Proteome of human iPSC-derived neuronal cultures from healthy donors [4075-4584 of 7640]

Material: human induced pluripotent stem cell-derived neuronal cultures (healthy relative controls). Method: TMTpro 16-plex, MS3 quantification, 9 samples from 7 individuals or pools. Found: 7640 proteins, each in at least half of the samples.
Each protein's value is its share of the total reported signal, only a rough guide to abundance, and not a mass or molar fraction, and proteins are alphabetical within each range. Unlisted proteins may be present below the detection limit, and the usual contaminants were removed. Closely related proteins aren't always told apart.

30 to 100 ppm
AAR2 (Protein AAR2 homolog); ABCB6 (ATP-binding cassette sub-family B member 6); ABI1 (Abl interactor 1); ABI2 (Abl interactor 2); ABL1 (Tyrosine-protein kinase ABL1); ACAP3 (Arf-GAP with coiled-coil, ANK repeat and PH domain-containing protein 3); ACBD6 (Acyl-CoA-binding domain-containing protein 6); ACOT13 (Acyl-coenzyme A thioesterase 13); ACSF3 (Malonate--CoA ligase ACSF3, mitochondrial); ACTL6B (Actin-like protein 6B); ACTR1B (Beta-centractin); ACY1 (Aminoacylase-1); ADA (Adenosine deaminase).
ADAM17 (Disintegrin and metalloproteinase domain-containing protein 17); ADGRG1 (Adhesion G-protein coupled receptor G1); ADISSP (Adipose-secreted signaling protein); ADO (2-aminoethanethiol dioxygenase); AFF4 (AF4/FMR2 family member 4); AGA (N(4)-(beta-N-acetylglucosaminyl)-L-asparaginase); AKT1S1 (Proline-rich AKT1 substrate 1); AKT2 (RAC-beta serine/threonine-protein kinase); ALG11 (GDP-Man:Man(3)GlcNAc(2)-PP-Dol alpha-1,2-mannosyltransferase); ALG2 (Alpha-1,3/1,6-mannosyltransferase ALG2); ALG5 (Dolichyl-phosphate beta-glucosyltransferase); ALMS1 (Centrosome-associated protein ALMS1); AMOTL2 (Angiomotin-like protein 2).
ANAPC4 (Anaphase-promoting complex subunit 4); ANKRD46 (Ankyrin repeat domain-containing protein 46); APC (Adenomatous polyposis coli protein); APLP1 (Amyloid beta precursor like protein 1); ARFIP2 (Arfaptin-2); ARHGEF1 (Rho guanine nucleotide exchange factor 1); ARL10 (ADP-ribosylation factor-like protein 10); ARL6 (ADP-ribosylation factor-like protein 6); ARL6IP1 (ADP-ribosylation factor-like protein 6-interacting protein 1); ARL6IP5 (PRA1 family protein 3); ARPC5L (Actin-related protein 2/3 complex subunit 5-like protein); ATG2B (Autophagy-related protein 2 homolog B); ATOX1 (Copper transport protein ATOX1).
ATPAF1 (ATP synthase mitochondrial F1 complex assembly factor 1); ATPAF2 (ATP synthase mitochondrial F1 complex assembly factor 2); ATRN (Attractin); AVEN (Cell death regulator Aven); B3GALT6 (Beta-1,3-galactosyltransferase 6); BAG4 (BAG family molecular chaperone regulator 4); BCAS3 (BCAS3 microtubule associated cell migration factor); BLTP3A (Bridge-like lipid transfer protein family member 3A); BLVRB (Flavin reductase (NADPH)); BORCS6 (BLOC-1-related complex subunit 6); BRAF (Serine/threonine-protein kinase B-raf); BRAT1 (Integrator complex assembly factor BRAT1); BRD9 (Bromodomain-containing protein 9).
BRPF1 (Peregrin); C1QL4 (Complement C1q-like protein 4); C2orf49 (Ashwin); C3orf38 (Uncharacterized protein C3orf38); C5orf22 (UPF0489 protein C5orf22); C8orf82 (UPF0598 protein C8orf82); CACNB1 (Voltage-dependent L-type calcium channel subunit beta-1); CALB1 (Calbindin); CAMK1 (Calcium/calmodulin-dependent protein kinase type 1); CASC3 (Protein CASC3); CBLL1 (E3 ubiquitin-protein ligase Hakai); CCDC43 (Coiled-coil domain-containing protein 43); CCDC88C (Protein Daple).
CD200 (OX-2 membrane glycoprotein); CD99 (CD99 antigen); CDK5RAP2 (CDK5 regulatory subunit-associated protein 2); CDK6 (Cyclin-dependent kinase 6); CDR2L (Cerebellar degeneration-related protein 2-like); CELF3 (CUGBP Elav-like family member 3); CEND1 (Cell cycle exit and neuronal differentiation protein 1); CENPC (Centromere protein C); CEP170B (Centrosomal protein of 170 kDa protein B); CEP350 (Centrosome-associated protein 350); CETN3 (Centrin-3); CHCHD2 (Coiled-coil-helix-coiled-coil-helix domain-containing protein 2); CHCHD4 (Mitochondrial intermembrane space import and assembly protein 40).
CHMP5 (Charged multivesicular body protein 5); CIZ1 (Cip1-interacting zinc finger protein); CLSTN1 (Calsyntenin-1); CMSS1 (Protein CMSS1); CNNM3 (Metal transporter CNNM3); CNOT11 (CCR4-NOT transcription complex subunit 11); CNOT7 (CCR4-NOT transcription complex subunit 7); CNRIP1 (CB1 cannabinoid receptor-interacting protein 1); COA7 (Cytochrome c oxidase assembly factor 7); COG8 (Conserved oligomeric Golgi complex subunit 8); COIL (Coilin); COMMD3 (COMM domain-containing protein 3); COMMD6 (COMM domain-containing protein 6).
COMMD7 (COMM domain-containing protein 7); COPS8 (COP9 signalosome complex subunit 8); CRYBG3 (Very large A-kinase anchor protein); CRYL1 (Lambda-crystallin homolog); CTSC (Dipeptidyl peptidase 1); CUEDC2 (CUE domain-containing protein 2); CUL7 (Cullin-7); CUX1 (Homeobox protein cut-like 1); CYBC1 (Cytochrome b-245 chaperone 1); DCAF8 (DDB1- and CUL4-associated factor 8); DCTN5 (Dynactin subunit 5); DDHD1 (Phospholipase DDHD1); DHFR (Dihydrofolate reductase).
DHRS11 (Dehydrogenase/reductase SDR family member 11); DHX40 (Probable ATP-dependent RNA helicase DHX40); DIP2A (Disco-interacting protein 2 homolog A); DIRAS1 (GTP-binding protein Di-Ras1); DMD (Dystrophin); DMXL1 (DmX-like protein 1); DNAJB2 (DnaJ homolog subfamily B member 2); DNAJB4 (DnaJ homolog subfamily B member 4); DNAJC16 (DnaJ homolog subfamily C member 16); DNAJC21 (DnaJ homolog subfamily C member 21); DNAJC6 (Auxilin); DNPH1 (5-hydroxymethyl-dUMP N-hydrolase); DPF3 (Zinc finger protein DPF3).
DPP7 (Dipeptidyl peptidase 2); DTX3 (Probable E3 ubiquitin-protein ligase DTX3); DUSP12 (Dual specificity protein phosphatase 12); DVL2 (Segment polarity protein dishevelled homolog DVL-2); DYNLT1 (Dynein light chain Tctex-type 1); EDEM3 (ER degradation-enhancing alpha-mannosidase-like protein 3); EIF1AX (Eukaryotic translation initiation factor 1A, X-chromosomal); EIPR1 (EARP and GARP complex-interacting protein 1); EMC10 (ER membrane protein complex subunit 10); EMC2 (ER membrane protein complex subunit 2); EMC7 (Endoplasmic reticulum membrane protein complex subunit 7); ENSA (Alpha-endosulfine); EPB41L4A (Band 4.1-like protein 4A).
ERCC2 (General transcription and DNA repair factor IIH helicase subunit XPD); ETFDH (Electron transfer flavoprotein-ubiquinone oxidoreductase, mitochondrial); EXOG (Nuclease EXOG, mitochondrial); EXOSC6 (Exosome complex component MTR3); FAM107B (Protein FAM107B); FAM117B (Protein FAM117B); FAM171A2 (Protein FAM171A2); FAM20B (Glycosaminoglycan xylosylkinase); FAM76B (Protein FAM76B); FAM98A (Protein FAM98A); FASTKD5 (FAST kinase domain-containing protein 5, mitochondrial); FAU (Ubiquitin-like FUBI-ribosomal protein eS30 fusion protein); FBXO2 (F-box only protein 2).
FBXO21 (F-box only protein 21); FBXW9 (F-box/WD repeat-containing protein 9); FCSK (L-fucose kinase); FECH (Ferrochelatase, mitochondrial); FGFBP3 (Fibroblast growth factor-binding protein 3); FGFR3 (Fibroblast growth factor receptor 3); FNTB (Protein farnesyltransferase subunit beta); FOXK2 (Forkhead box protein K2); FTL (Ferritin light chain); FXN (Frataxin, mitochondrial); GABBR1 (Gamma-aminobutyric acid type B receptor subunit 1); GABPB1 (GA-binding protein subunit beta-1); GALM (Galactose mutarotase).
GALNS (N-acetylgalactosamine-6-sulfatase); GALNT16 (Polypeptide N-acetylgalactosaminyltransferase 16); GALNT7 (N-acetylgalactosaminyltransferase 7); GALT (Galactose-1-phosphate uridylyltransferase); GAN (Gigaxonin); GATB (Glutamyl-tRNA(Gln) amidotransferase subunit B, mitochondrial); GATD1 (Glutamine amidotransferase-like class 1 domain-containing protein 1); GCC1 (GRIP and coiled-coil domain-containing protein 1); GDAP2 (Ganglioside-induced differentiation-associated protein 2); GINS1 (DNA replication complex GINS protein PSF1); GINS2 (DNA replication complex GINS protein PSF2); GIT2 (ARF GTPase-activating protein GIT2); GKAP1 (G kinase-anchoring protein 1).
GLIPR2 (Golgi-associated plant pathogenesis-related protein 1); GMPPA (Mannose-1-phosphate guanylyltransferase regulatory subunit alpha); GNAI1 (Guanine nucleotide-binding protein G(i) subunit alpha-1); GNG12 (Guanine nucleotide-binding protein G(I)/G(S)/G(O) subunit gamma-12); GNG4 (Guanine nucleotide-binding protein G(I)/G(S)/G(O) subunit gamma-4); GNPDA2 (Glucosamine-6-phosphate deaminase 2); GNPNAT1 (Glucosamine 6-phosphate N-acetyltransferase); GPATCH1 (G patch domain-containing protein 1); GPD1L (Glycerol-3-phosphate dehydrogenase 1-like protein); GPR107 (Protein GPR107); GPRASP2 (G-protein coupled receptor-associated sorting protein 2); GPS2 (G protein pathway suppressor 2); GREB1 (Protein GREB1).
GRM2 (Metabotropic glutamate receptor 2); GSKIP (GSK3B-interacting protein); GTPBP6 (Putative GTP-binding protein 6); GYG1 (Glycogenin-1); H3C1 (Histone H3.1); HAUS4 (HAUS augmin-like complex subunit 4); HAUS5 (HAUS augmin-like complex subunit 5); HEATR6 (HEAT repeat-containing protein 6); HELZ (Probable helicase with zinc finger domain); HGH1 (Protein HGH1 homolog); HIC2 (Hypermethylated in cancer 2 protein); HIKESHI (Protein Hikeshi); HMG20B (SWI/SNF-related matrix-associated actin-dependent regulator of chromatin subfamily E member 1-related).
HMGXB4 (HMG domain-containing protein 4); HRAS (GTPase HRas); HS3ST3B1 (Heparan sulfate glucosamine 3-O-sulfotransferase 3B1); HS6ST1 (Heparan-sulfate 6-O-sulfotransferase 1); HSD17B7 (3-keto-steroid reductase/17-beta-hydroxysteroid dehydrogenase 7); HSF1 (Heat shock factor protein 1); IDH3G (Isocitrate dehydrogenase [NAD] subunit gamma, mitochondrial); IFT172 (Intraflagellar transport protein 172 homolog); IKBIP (Inhibitor of nuclear factor kappa-B kinase-interacting protein); IKBKB (Inhibitor of nuclear factor kappa-B kinase subunit beta); IMP4 (U3 small nucleolar ribonucleoprotein protein IMP4); ING1 (Inhibitor of growth protein 1); INPP5K (Inositol polyphosphate 5-phosphatase K).
INTS6 (Integrator complex subunit 6); IPO8 (Importin-8); IRF2BP2 (Interferon regulatory factor 2-binding protein 2); ISCA1 (Iron-sulfur cluster assembly 1 homolog, mitochondrial); ITGA2 (Integrin alpha-2); IVNS1ABP (Influenza virus NS1A-binding protein); JAK1 (Tyrosine-protein kinase JAK1); KAT2B (Histone acetyltransferase KAT2B); KCNAB2 (Voltage-gated potassium channel subunit beta-2); KIAA1191 (Putative monooxygenase p33MONOX); KIF2C (Kinesin-like protein KIF2C); LAMA1 (Laminin subunit alpha-1); LBH (Protein LBH).
LCOR (Ligand-dependent corepressor); LDB1 (LIM domain-binding protein 1); LGALS3BP (Galectin-3-binding protein); LIMD2 (LIM domain-containing protein 2); LMTK3 (Serine/threonine-protein kinase LMTK3); LSG1 (Large subunit GTPase 1 homolog); LSM3 (U6 snRNA-associated Sm-like protein LSm3); LZTS1 (Leucine zipper putative tumor suppressor 1); MAGI2 (Membrane-associated guanylate kinase, WW and PDZ domain-containing protein 2); MAGI3 (Membrane-associated guanylate kinase, WW and PDZ domain-containing protein 3); MANBAL (Protein MANBAL); MAP1LC3B (Microtubule-associated protein 1 light chain 3 beta); MAP7 (Ensconsin).
MAPK10 (Mitogen-activated protein kinase 10); MARCHF5 (E3 ubiquitin-protein ligase MARCHF5); MAU2 (MAU2 chromatid cohesion factor homolog); MAVS (Mitochondrial antiviral-signaling protein); MBTD1 (MBT domain-containing protein 1); MCRIP1 (Mapk-regulated corepressor-interacting protein 1); MDP1 (Magnesium-dependent phosphatase 1); MED20 (Mediator of RNA polymerase II transcription subunit 20); MED22 (Mediator of RNA polymerase II transcription subunit 22); MED28 (Mediator of RNA polymerase II transcription subunit 28); METTL2B (tRNA N(3)-cytidine methyltransferase METTL2B); MFSD10 (Major facilitator superfamily domain-containing protein 10); MICOS13 (MICOS complex subunit MIC13).
MIER1 (Mesoderm induction early response protein 1); MIS12 (Protein MIS12 homolog); MKLN1 (Muskelin); MOB2 (MOB kinase activator 2); MOB3A (MOB kinase activator 3A); MORF4L2 (Mortality factor 4-like protein 2); MOSPD2 (Motile sperm domain-containing protein 2); MPZL1 (Myelin protein zero-like protein 1); MRAS (Ras-related protein M-Ras); MRI1 (Methylthioribose-1-phosphate isomerase); MRM3 (rRNA methyltransferase 3, mitochondrial); MRPL16 (Large ribosomal subunit protein uL16m); MRPL35 (Large ribosomal subunit protein bL35m).
MRPL4 (Large ribosomal subunit protein uL4m); MRPL55 (Large ribosomal subunit protein mL55); MRPS17 (Small ribosomal subunit protein uS17m); MRPS2 (Small ribosomal subunit protein uS2m); MSANTD2 (Myb/SANT-like DNA-binding domain-containing protein 2); MSL3 (MSL complex subunit 3); MSMO1 (Methylsterol monooxygenase 1); MTA3 (Metastasis-associated protein MTA3); MTCL1 (Microtubule cross-linking factor 1); MTF2 (Metal-response element-binding transcription factor 2); MTFR1L (Mitochondrial fission regulator 1-like); MTMR12 (Myotubularin-related protein 12); MTMR9 (Myotubularin-related protein 9).
MVB12A (Multivesicular body subunit 12A); NAB2 (NGFI-A-binding protein 2); NAV2 (Neuron navigator 2); NDRG2 (Protein NDRG2); NDUFB1 (NADH dehydrogenase [ubiquinone] 1 beta subcomplex subunit 1); NDUFB8 (NADH dehydrogenase [ubiquinone] 1 beta subcomplex subunit 8, mitochondrial); NDUFV3 (NADH dehydrogenase [ubiquinone] flavoprotein 3, mitochondrial); NEBL (Nebulette); NFRKB (Nuclear factor related to kappa-B-binding protein); NHEJ1 (Non-homologous end-joining factor 1); NISCH (Nischarin); NKAP (NF-kappa-B-activating protein); NOL4L (Nucleolar protein 4-like).
NOP16 (Nucleolar protein 16); NRAS (GTPase NRas); NRM (Nurim); NSL1 (Kinetochore-associated protein NSL1 homolog); NSMCE1 (Non-structural maintenance of chromosomes element 1 homolog); NSMCE2 (E3 SUMO-protein ligase NSE2); NTMT1 (N-terminal Xaa-Pro-Lys N-methyltransferase 1); NUDT1 (Oxidized purine nucleoside triphosphate hydrolase); NUDT2 (Bis(5'-nucleosyl)-tetraphosphatase [asymmetrical]); NUDT9 (ADP-ribose pyrophosphatase, mitochondrial); NUSAP1 (Nucleolar and spindle-associated protein 1); ODF2 (Outer dense fiber protein 2); OGFR (Opioid growth factor receptor).
ORC2 (Origin recognition complex subunit 2); OSBPL6 (Oxysterol-binding protein-related protein 6); OSCP1 (Protein OSCP1); OSGEPL1 (tRNA N6-adenosine threonylcarbamoyltransferase, mitochondrial); OTULINL (Inactive ubiquitin thioesterase OTULINL); PAK5 (Serine/threonine-protein kinase PAK 5); PAM (Peptidyl-glycine alpha-amidating monooxygenase); PAN2 (PAN2-PAN3 deadenylation complex catalytic subunit PAN2); PAX6 (Paired box protein Pax-6); PBX2 (Pre-B-cell leukemia transcription factor 2); PCBD2 (Pterin-4-alpha-carbinolamine dehydratase 2); PCNT (Pericentrin); PCYT1A (Choline-phosphate cytidylyltransferase A).
PDCD10 (Programmed cell death protein 10); PDK1 ([Pyruvate dehydrogenase (acetyl-transferring)] kinase isozyme 1, mitochondrial); PDLIM4 (PDZ and LIM domain protein 4); PDRG1 (p53 and DNA damage-regulated protein 1); PEX1 (Peroxisomal ATPase PEX1); PFKFB2 (6-phosphofructo-2-kinase/fructose-2,6-bisphosphatase 2); PHYH (Phytanoyl-CoA dioxygenase, peroxisomal); PI4K2A (Phosphatidylinositol 4-kinase type 2-alpha); PI4KB (Phosphatidylinositol 4-kinase beta); PIH1D1 (PIH1 domain-containing protein 1); PIP5K1A (Phosphatidylinositol 4-phosphate 5-kinase type-1 alpha); PLEKHM2 (Pleckstrin homology domain-containing family M member 2); PLGRKT (Plasminogen receptor (KT)).
PMS2 (Mismatch repair endonuclease PMS2); POGK (Pogo transposable element with KRAB domain); POLR1B (DNA-directed RNA polymerase I subunit RPA2); POLR2L (DNA-directed RNA polymerases I, II, and III subunit RPABC5); POLR3C (DNA-directed RNA polymerase III subunit RPC3); POLR3E (DNA-directed RNA polymerase III subunit RPC5); POMK (Protein O-mannose kinase); PPM1F (Protein phosphatase 1F); PPP1R37 (Protein phosphatase 1 regulatory subunit 37); PPP3CC (Serine/threonine-protein phosphatase 2B catalytic subunit gamma isoform); PRCC (Proline-rich protein PRCC); PRKACB (cAMP-dependent protein kinase catalytic subunit beta); PRKCE (Protein kinase C epsilon type).
PRKCI (Protein kinase C iota type); PROSER1 (Proline and serine-rich protein 1); PSD2 (PH and SEC7 domain-containing protein 2); PTPN9 (Tyrosine-protein phosphatase non-receptor type 9); PTPRZ1 (Receptor-type tyrosine-protein phosphatase zeta); PUM2 (Pumilio homolog 2); PWP1 (Periodic tryptophan protein 1 homolog); PWWP2A (PWWP domain-containing protein 2A); PWWP3A (PWWP domain-containing DNA repair factor 3A); Q6ZSR9 (Uncharacterized protein FLJ45252); QRSL1 (Glutamyl-tRNA(Gln) amidotransferase subunit A, mitochondrial); QSOX2 (Sulfhydryl oxidase 2); RAB12 (Ras-related protein Rab-12).
RAB24 (Ras-related protein Rab-24); RAB28 (Ras-related protein Rab-28); RAB33B (Ras-related protein Rab-33B); RAB8A (Ras-related protein Rab-8A); RABGAP1L (Rab GTPase-activating protein 1-like, isoform 10); RAP1A (Ras-related protein Rap-1A); RAPGEF1 (Rap guanine nucleotide exchange factor 1); RARS2 (Probable arginine--tRNA ligase, mitochondrial); RBM3 (RNA-binding protein 3); RBM42 (RNA-binding protein 42); RBM7 (RNA-binding protein 7); RDH13 (Retinol dehydrogenase 13); RDH14 (Retinol dehydrogenase 14).
REEP1 (Receptor expression-enhancing protein 1); REEP2 (Receptor expression-enhancing protein 2); RER1 (Protein RER1); REXO4 (RNA exonuclease 4); RFK (Riboflavin kinase); RFX1 (MHC class II regulatory factor RFX1); RHOA (Transforming protein RhoA); RIMS3 (Regulating synaptic membrane exocytosis protein 3); RIOX1 (Ribosomal oxygenase 1); RNASEH2B (Ribonuclease H2 subunit B); RNF113A (E3 ubiquitin-protein ligase RNF113A); RNF146 (E3 ubiquitin-protein ligase RNF146); RNF213 (E3 ubiquitin-protein ligase RNF213).
RNF31 (E3 ubiquitin-protein ligase RNF31); ROBO2 (Roundabout homolog 2); ROGDI (Protein rogdi homolog); RPS19BP1 (Active regulator of SIRT1); RRAGC (Ras-related GTP-binding protein C); RRP7A (Ribosomal RNA-processing protein 7 homolog A); RRP9 (U3 small nucleolar RNA-interacting protein 2); RTL8C (Retrotransposon Gag-like protein 8C); RWDD1 (RWD domain-containing protein 1); SAMD1 (Sterile alpha motif domain-containing protein 1); SASH1 (SAM and SH3 domain-containing protein 1); SC5D (Lathosterol oxidase); SCRT2 (Transcriptional repressor scratch 2).
SDCBP (Syntenin-1); SELENOF (Selenoprotein F); SEMA4C (Semaphorin-4C); SEPSECS (O-phosphoseryl-tRNA(Sec) selenium transferase); SEPTIN10 (Septin-10); SERF2 (Small EDRK-rich factor 2); SERINC1 (Serine incorporator 1); SERPINB6 (Serpin B6); SFXN3 (Sideroflexin-3); SGIP1 (SH3-containing GRB2-like protein 3-interacting protein 1); SGSH (N-sulphoglucosamine sulphohydrolase); SH3RF1 (E3 ubiquitin-protein ligase SH3RF1); SHD (SH2 domain-containing adapter protein D).
SHPRH (E3 ubiquitin-protein ligase SHPRH); SLC33A1 (Acetyl-coenzyme A transporter 1); SLC35B2 (Adenosine 3'-phospho 5'-phosphosulfate transporter 1); SLC6A8 (Sodium- and chloride-dependent creatine transporter 1); SLC7A5 (Large neutral amino acids transporter small subunit 1); SMAD3 (Mothers against decapentaplegic homolog 3); SMCR8 (Guanine nucleotide exchange protein SMCR8); SMG7 (Nonsense-mediated mRNA decay factor SMG7); SNRNP27 (U4/U6.U5 small nuclear ribonucleoprotein 27 kDa protein); SNRPE (Small nuclear ribonucleoprotein E); SNTB2 (Beta-2-syntrophin); SNX17 (Sorting nexin-17); SNX29 (Sorting nexin-29).
SOX11 (Transcription factor SOX-11); SP1 (Transcription factor Sp1); SP4 (Transcription factor Sp4); SPC25 (Kinetochore protein Spc25); SPCS1 (Signal peptidase complex subunit 1); SPRYD4 (SPRY domain-containing protein 4); SRA1 (Steroid receptor RNA activator 1); SRFBP1 (Serum response factor-binding protein 1); SSH2 (Protein phosphatase Slingshot homolog 2); SSU72 (RNA polymerase II subunit A C-terminal domain phosphatase SSU72); ST7 (Suppressor of tumorigenicity 7 protein); STEEP1 (STING ER exit protein); STK38L (Serine/threonine-protein kinase 38-like).
STON1 (Stonin-1); STX8 (Syntaxin-8); SUFU (Suppressor of fused homolog); SURF4 (Surfeit locus protein 4); SUZ12 (Polycomb protein SUZ12); SYN3 (Synapsin-3); TAF1 (Transcription initiation factor TFIID subunit 1); TAF5 (Transcription initiation factor TFIID subunit 5); TAF6L (TAF6-like RNA polymerase II p300/CBP-associated factor-associated factor 65 kDa subunit 6L); TANC2 (Protein TANC2); TBCK (TBC domain-containing protein kinase-like protein); TCP11L1 (T-complex protein 11-like protein 1); TDG (G/T mismatch-specific thymine DNA glycosylase).
TDP2 (Tyrosyl-DNA phosphodiesterase 2); TDRD3 (Tudor domain-containing protein 3); TGFBR1 (TGF-beta receptor type-1); TGFBRAP1 (Transforming growth factor-beta receptor-associated protein 1); THUMPD3 (tRNA (guanine(6)-N(2))-methyltransferase THUMP3); TMEM230 (Transmembrane protein 230); TMEM259 (Membralin); TMEM33 (Transmembrane protein 33); TMEM94 (Transmembrane protein 94); TMEM97 (Sigma intracellular receptor 2); TOE1 (Target of EGR1 protein 1); TOMM22 (Mitochondrial import receptor subunit TOM22 homolog); TOP3B (DNA topoisomerase 3-beta-1).
TPRKB (EKC/KEOPS complex subunit TPRKB); TRIM13 (E3 ubiquitin-protein ligase TRIM13); TRIM26 (Tripartite motif-containing protein 26); TRMT112 (Multifunctional methyltransferase subunit TRM112-like protein); TRMT2A (tRNA (uracil-5-)-methyltransferase homolog A); TSPAN14 (Tetraspanin-14); TTC21B (Tetratricopeptide repeat protein 21B); TTC4 (Tetratricopeptide repeat protein 4); TTC7B (Tetratricopeptide repeat protein 7B); TUT7 (Terminal uridylyltransferase 7); UBA52 (Ubiquitin-ribosomal protein eL40 fusion protein); UBE2C (Ubiquitin-conjugating enzyme E2 C); UBE2H (Ubiquitin-conjugating enzyme E2 H).
UBE2J1 (Ubiquitin-conjugating enzyme E2 J1); UBE2R2 (Ubiquitin-conjugating enzyme E2 R2); UBE2Z (Ubiquitin-conjugating enzyme E2 Z); UBE3C (Ubiquitin-protein ligase E3C); UBR2 (E3 ubiquitin-protein ligase UBR2); UCK2 (Uridine-cytidine kinase 2); UNC119 (Protein unc-119 homolog A); UQCC1 (Ubiquinol-cytochrome c reductase complex assembly factor 1); USE1 (Vesicle transport protein USE1); USP13 (Ubiquitin carboxyl-terminal hydrolase 13); USP3 (Ubiquitin carboxyl-terminal hydrolase 3); USP32 (Ubiquitin carboxyl-terminal hydrolase 32); VKORC1 (Vitamin K epoxide reductase complex subunit 1).
VMA21 (Vacuolar ATPase assembly integral membrane protein VMA21); VPS13D (Intermembrane lipid transfer protein VPS13D); VPS26C (Vacuolar protein sorting-associated protein 26C); VTI1A (Vesicle transport through interaction with t-SNAREs homolog 1A); WAC (WW domain-containing adapter protein with coiled-coil); WASF2 (Actin-binding protein WASF2); WASF3 (Actin-binding protein WASF3); WBP2 (WW domain-binding protein 2); WDR46 (WD repeat-containing protein 46); WDR81 (WD repeat-containing protein 81); WDR91 (WD repeat-containing protein 91); WFS1 (Wolframin); XPNPEP3 (Xaa-Pro aminopeptidase 3).
XPO6 (Exportin-6); YBX3 (Y-box-binding protein 3); ZBTB14 (Zinc finger and BTB domain-containing protein 14); ZBTB21 (Zinc finger and BTB domain-containing protein 21); ZFAND1 (AN1-type zinc finger protein 1); ZFC3H1 (Zinc finger C3H1 domain-containing protein); ZFX (Zinc finger X-chromosomal protein); ZFYVE16 (Zinc finger FYVE domain-containing protein 16); ZFYVE19 (Abscission/NoCut checkpoint regulator); ZGPAT (Zinc finger CCCH-type with G patch domain-containing protein); ZHX2 (Zinc fingers and homeoboxes protein 2); ZMYND11 (Zinc finger MYND domain-containing protein 11); ZNF281 (Zinc finger protein 281).
ZNF445 (Zinc finger protein 445); ZNF740 (Zinc finger protein 740); ZNG1B (Zinc-regulated GTPase metalloprotein activator 1B).